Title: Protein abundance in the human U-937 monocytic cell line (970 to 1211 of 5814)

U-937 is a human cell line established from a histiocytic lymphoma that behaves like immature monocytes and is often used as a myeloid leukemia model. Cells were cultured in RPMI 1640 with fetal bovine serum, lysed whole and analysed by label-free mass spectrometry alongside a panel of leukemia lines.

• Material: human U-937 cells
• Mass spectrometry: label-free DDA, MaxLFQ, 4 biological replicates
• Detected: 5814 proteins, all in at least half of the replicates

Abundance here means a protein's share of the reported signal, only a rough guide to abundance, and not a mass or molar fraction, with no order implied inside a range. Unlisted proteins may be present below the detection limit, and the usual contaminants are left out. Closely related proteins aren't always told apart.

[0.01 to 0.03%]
• Putative protein-lysine deacylase ABHD14B (ABHD14B)
• Long-chain-fatty-acid--CoA ligase 1 (ACSL1)
• Long-chain-fatty-acid--CoA ligase 4 (ACSL4)
• Beta-actin-like protein 2 (ACTBL2)
• Acireductone dioxygenase (ADI1)
• Proteasomal ubiquitin receptor ADRM1 (ADRM1)
• Adenylosuccinate lyase (ADSL)
• Aldehyde dehydrogenase family 16 member A1 (ALDH16A1)
• 4-trimethylaminobutyraldehyde dehydrogenase (ALDH9A1)
• AP-2 complex subunit beta (AP2B1)
• ADP-ribosylation factor 4 (ARF4)
• Argininosuccinate synthase (ASS1)
• BRCA2 and CDKN1A-interacting protein (BCCIP)
• Ribosome biogenesis protein BOP1 (BOP1)
• Ribosome biogenesis protein BRX1 homolog (BRIX1)
• Bystin (BYSL)
• Calpain small subunit 1 (CAPNS1)
• Cysteine--tRNA ligase, cytoplasmic (CARS1)
• Carbonyl reductase [NADPH] 1 (CBR1)
• Chromobox protein homolog 5 (CBX5)
• Cell division cycle and apoptosis regulator protein 1 (CCAR1)
• Coiled-coil domain-containing protein 124 (CCDC124)
• CD44 antigen (CD44)
• Cyclin-dependent kinase 1 (CDK1)
• Protein CDV3 homolog (CDV3)
• CCAAT/enhancer-binding protein zeta (CEBPZ)
• CUGBP Elav-like family member 2 (CELF2)
• Centromere protein F (CENPF)
• Calcium homeostasis endoplasmic reticulum protein (CHERP)
• Chromatin target of PRMT1 protein (CHTOP)
• Anamorsin (CIAPIN1)
• CLIP-associating protein 2 (CLASP2)
• UMP-CMP kinase (CMPK1)
• Calponin-2 (CNN2)
• CCR4-NOT transcription complex subunit 1 (CNOT1)
• Protein canopy homolog 3 (CNPY3)
• Catechol O-methyltransferase (COMT)
• Coatomer subunit epsilon (COPE)
• COP9 signalosome complex subunit 2 (COPS2)
• Copine-1 (CPNE1)
• Oxygen-dependent coproporphyrinogen-III oxidase, mitochondrial (CPOX)
• Cleavage and polyadenylation specificity factor subunit 2 (CPSF2)
• Casein kinase II subunit beta (CSNK2B)
• Cysteine and glycine-rich protein 1 (CSRP1)
• C-terminal-binding protein 1 (CTBP1)
• Lysosomal protective protein (CTSA)
• Cytochrome c1, heme protein, mitochondrial (CYC1)
• DAZ-associated protein 1 (DAZAP1)
• ATP-dependent RNA helicase DDX19A (DDX19A)
• Probable ATP-dependent RNA helicase DDX6 (DDX6)
• ATP-dependent RNA helicase DHX30 (DHX30)
• Protein diaphanous homolog 2 (DIAPH2)
• DmX-like protein 2 (DMXL2)
• Cytoplasmic dynein 1 intermediate chain 2 (DYNC1I2)
• Enoyl-CoA hydratase, mitochondrial (ECHS1)
• Early endosome antigen 1 (EEA1)
• EH domain-containing protein 1 (EHD1)
• Engulfment and cell motility protein 1 (ELMO1)
• Elongin-B (ELOB)
• Elongin-C (ELOC)
• Emerin (EMD)
• Band 4.1-like protein 3 (EPB41L3)
• Erlin-1 (ERLIN1)
• ERO1-like protein alpha (ERO1A)
• Persulfide dioxygenase ETHE1, mitochondrial (ETHE1)
• Exosome complex component 10 (EXOSC10)
• Peptidyl-prolyl cis-trans isomerase FKBP3 (FKBP3)
• Protein flightless-1 homolog (FLII)
• pre-rRNA 2'-O-ribose RNA methyltransferase FTSJ3 (FTSJ3)
• Polypeptide N-acetylgalactosaminyltransferase 2 (GALNT2)
• Golgi-specific brefeldin A-resistance guanine nucleotide exchange factor 1 (GBF1)
• ATPase GET3 (GET3)
• Beta-galactosidase (GLB1)
• Golgi apparatus protein 1 (GLG1)
• Glia maturation factor gamma (GMFG)
• Guanine nucleotide-binding protein G(I)/G(S)/G(O) subunit gamma-5 (GNG5)
• Guanine nucleotide-binding protein-like 3 (GNL3)
• Beta-adrenergic receptor kinase 1 (GRK2)
• Progranulin (GRN)
• Glutamate-rich WD repeat-containing protein 1 (GRWD1)
• General transcription factor IIF subunit 2 (GTF2F2)
• Histone H1.10 (H1-10)
• Histidine--tRNA ligase, cytoplasmic (HARS1)
• Adenosine 5'-monophosphoramidase HINT1 (HINT1)
• HLA class I histocompatibility antigen, B alpha chain (HLA-B)
• HLA class I histocompatibility antigen, C alpha chain (HLA-C)
• Hypoxanthine-guanine phosphoribosyltransferase (HPRT1)
• 17S U2 SnRNP complex component HTATSF1 (HTATSF1)
• Huntingtin-interacting protein K (HYPK)
• Gamma-interferon-inducible protein 16 (IFI16)
• Inosine-5'-monophosphate dehydrogenase 1 (IMPDH1)
• Importin-9 (IPO9)
• Integrin alpha-6 (ITGA6)
• Kinesin-like protein KIF11 (KIF11)
• Kinesin-like protein KIF2C (KIF2C)
• Chromosome-associated kinesin KIF4A (KIF4A)
• Importin subunit alpha-5 (KPNA1)
• Endoribonuclease LACTB2 (LACTB2)
• Galectin-9 (LGALS9)
• LIM and senescent cell antigen-like-containing domain protein 1 (LIMS1)
• Leucine-rich repeat-containing protein 40 (LRRC40)
• Acyl-protein thioesterase 1 (LYPLA1)
• Acyl-protein thioesterase 2 (LYPLA2)
• Dual specificity mitogen-activated protein kinase kinase 2 (MAP2K2)
• Methionine adenosyltransferase 2 subunit beta (MAT2B)
• Mediator of DNA damage checkpoint protein 1 (MDC1)
• Midasin (MDN1)
• Methionine aminopeptidase 1 (METAP1)
• MMS19 nucleotide excision repair protein homolog (MMS19)
• S-methyl-5'-thioadenosine phosphorylase (MTAP)
• Mitochondrial carrier homolog 2 (MTCH2)
• Monofunctional C1-tetrahydrofolate synthase, mitochondrial (MTHFD1L)
• Myeloid-derived growth factor (MYDGF)
• Unconventional myosin-If (MYO1F)
• N-alpha-acetyltransferase 10 (NAA10)
• N-acetylneuraminate-9-phosphate synthase (NANS)
• Nicotinate phosphoribosyltransferase (NAPRT)
• Condensin complex subunit 3 (NCAPG)
• Nuclear cap-binding protein subunit 1 (NCBP1)
• Nck-associated protein 1-like (NCKAP1L)
• NADH dehydrogenase [ubiquinone] iron-sulfur protein 3, mitochondrial (NDUFS3)
• Omega-amidase NIT2 (NIT2)
• NF-kappa-B-repressing factor (NKRF)
• Nucleoside diphosphate kinase A (NME1)
• Nucleolar complex protein 2 homolog (NOC2L)
• ADP-sugar pyrophosphatase (NUDT5)
• Nuclear pore complex protein Nup107 (NUP107)
• Nuclear pore complex protein Nup133 (NUP133)
• Nuclear pore complex protein Nup155 (NUP155)
• Nuclear pore complex protein Nup214 (NUP214)
• Nuclear transport factor 2 (NUTF2)
• Ornithine aminotransferase, mitochondrial (OAT)
• UDP-N-acetylglucosamine--peptide N-acetylglucosaminyltransferase 110 kDa subunit (OGT)
• Dynamin-like GTPase OPA1, mitochondrial (OPA1)
• Ubiquitin thioesterase OTUB1 (OTUB1)
• Prolyl 3-hydroxylase 1 (P3H1)
• PALM2-AKAP2 fusion protein (PALM2AKAP2)
• Pericentriolar material 1 protein (PCM1)
• Pyruvate dehydrogenase E1 component subunit beta, mitochondrial (PDHB)
• Pyridoxal kinase (PDXK)
• Xaa-Pro dipeptidase (PEPD)
• Pescadillo homolog (PES1)
• Prefoldin subunit 2 (PFDN2)
• Prefoldin subunit 5 (PFDN5)
• Prefoldin subunit 6 (PFDN6)
• 6-phosphogluconolactonase (PGLS)
• Cytosolic phospholipase A2 (PLA2G4A)
• Phospholipase A-2-activating protein (PLAA)
• Mitochondrial-processing peptidase subunit alpha (PMPCA)
• GDP-fucose protein O-fucosyltransferase 1 (POFUT1)
• DNA-directed RNA polymerase II subunit RPB1 (POLR2A)
• DNA-directed RNA polymerase II subunit RPB2 (POLR2B)
• Peptidyl-prolyl cis-trans isomerase F, mitochondrial (PPIF)
• Serine/threonine-protein phosphatase 5 (PPP5C)
• Protein kinase C delta type (PRKCD)
• U4/U6 small nuclear ribonucleoprotein Prp3 (PRPF3)
• Proteasome subunit beta type-3 (PSMB3)
• Proteasome subunit beta type-4 (PSMB4)
• Proteasome subunit beta type-6 (PSMB6)
• 26S proteasome non-ATPase regulatory subunit 14 (PSMD14)
• 26S proteasome non-ATPase regulatory subunit 4 (PSMD4)
• 26S proteasome non-ATPase regulatory subunit 8 (PSMD8)
• Pumilio homolog 3 (PUM3)
• Rab3 GTPase-activating protein catalytic subunit (RAB3GAP1)
• Ras-related protein Rab-5C (RAB5C)
• Ras-related protein Rab-8A (RAB8A)
• Rap1 GTPase-GDP dissociation stimulator 1 (RAP1GDS1)
• RNA-binding protein 28 (RBM28)
• RNA-binding protein 4 (RBM4)
• ATP-dependent DNA helicase Q1 (RECQL)
• Telomere-associated protein RIF1 (RIF1)
• Replication protein A 14 kDa subunit (RPA3)
• Ribosomal protein eL42-like (RPL36AL)
• Ribonucleoside-diphosphate reductase subunit M2 (RRM2)
• Ribosomal RNA processing protein 1 homolog A (RRP1)
• RUN and FYVE domain-containing protein 1 (RUFY1)
• Phosphatidylinositol-3-phosphatase SAC1 (SACM1L)
• Histone deacetylase complex subunit SAP18 (SAP18)
• Small COPII coat GTPase SAR1A (SAR1A)
• U4/U6.U5 tri-snRNP-associated protein 1 (SART1)
• Spliceosome associated factor 3, U4/U6 recycling protein (SART3)
• DNA-binding protein SATB1 (SATB1)
• Secretory carrier-associated membrane protein 3 (SCAMP3)
• Protein SEC13 homolog (SEC13)
• Vesicle-trafficking protein SEC22b (SEC22B)
• Protein transport protein Sec23B (SEC23B)
• Protein transport protein Sec61 subunit alpha isoform 1 (SEC61A1)
• Septin-2 (SEPTIN2)
• Splicing factor 1 (SF1)
• Splicing factor 3A subunit 2 (SF3A2)
• Sideroflexin-1 (SFXN1)
• Small glutamine-rich tetratricopeptide repeat-containing protein alpha (SGTA)
• Adapter SH3BGRL (SH3BGRL)
• SH3 domain-containing kinase-binding protein 1 (SH3KBP1)
• Tyrosine-protein phosphatase non-receptor type substrate 1 (SIRPA)
• Superkiller complex protein 8 (SKIC8)
• STE20-like serine/threonine-protein kinase (SLK)
• SWI/SNF complex subunit SMARCC2 (SMARCC2)
• WD40 repeat-containing protein SMU1 (SMU1)
• U2 small nuclear ribonucleoprotein A' (SNRPA1)
• U2 small nuclear ribonucleoprotein B'' (SNRPB2)
• Small nuclear ribonucleoprotein Sm D3 (SNRPD3)
• Sorting nexin-1 (SNX1)
• Spartin (SPART)
• Sorcin (SRI)
• Signal recognition particle receptor subunit beta (SRPRB)
• Serine/arginine repetitive matrix protein 1 (SRRM1)
• Serine/arginine-rich splicing factor 10 (SRSF10)
• Serine/arginine-rich splicing factor 11 (SRSF11)
• Cohesin subunit SA-2 (STAG2)
• Stomatin-like protein 2, mitochondrial (STOML2)
• Succinate--CoA ligase [ADP/GDP-forming] subunit alpha, mitochondrial (SUCLG1)
• Transcription elongation factor SPT5 (SUPT5H)
• Transcription elongation factor SPT6 (SUPT6H)
• Tyrosine-protein kinase SYK (SYK)
• TAR DNA-binding protein 43 (TARDBP)
• Transducin beta-like protein 3 (TBL3)
• Very-long-chain enoyl-CoA reductase (TECR)
• Nucleolysin TIAR (TIAL1)
• TIP41-like protein (TIPRL)
• Translation machinery-associated protein 7 (TMA7)
• Transmembrane protein 33 (TMEM33)
• Transmembrane protein 43 (TMEM43)
• Thymosin beta-10 (TMSB10)
• Thioredoxin-related transmembrane protein 1 (TMX1)
• Tumor protein D54 (TPD52L2)
• E3 ubiquitin/ISG15 ligase TRIM25 (TRIM25)
• tRNA methyltransferase 10 homolog C (TRMT10C)
• Tetratricopeptide repeat protein 1 (TTC1)
• Tubulin alpha-4A chain (TUBA4A)
• Tubulin beta-8 chain (TUBB8/TUBB8B)
• Alpha-taxilin (TXLNA)
• Thioredoxin domain-containing protein 17 (TXNDC17)
• Ubiquitin-like modifier-activating enzyme 6 (UBA6)
• Protein unc-13 homolog D (UNC13D)
• General vesicular transport factor p115 (USO1)
• Vacuolar protein sorting-associated protein 29 (VPS29)
• Vacuolar protein sorting-associated protein 4B (VPS4B)
• Tryptophan--tRNA ligase, cytoplasmic (WARS1)
• WD repeat-containing protein 11 (WDR11)
• WAS/WASL-interacting protein family member 1 (WIPF1)
• YTH domain-containing family protein 2 (YTHDF2)